Rattus norvegicus LARGE xylosyl- and glucuronyltransferase 1 (Large1)

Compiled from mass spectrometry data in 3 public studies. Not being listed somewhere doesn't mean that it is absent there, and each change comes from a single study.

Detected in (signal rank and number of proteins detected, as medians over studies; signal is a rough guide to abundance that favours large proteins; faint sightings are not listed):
bone marrow mesenchymal stromal cells | #3900 of 7300 (1 study)
glomerulus | #3600 of 6200 (1 study)
INS-1E cells | #6600 of 10000 (1 study)

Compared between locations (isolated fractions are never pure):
membrane fraction vs total lysate [Rattus norvegicus INS-1E cells]: 2-fold higher (n=3)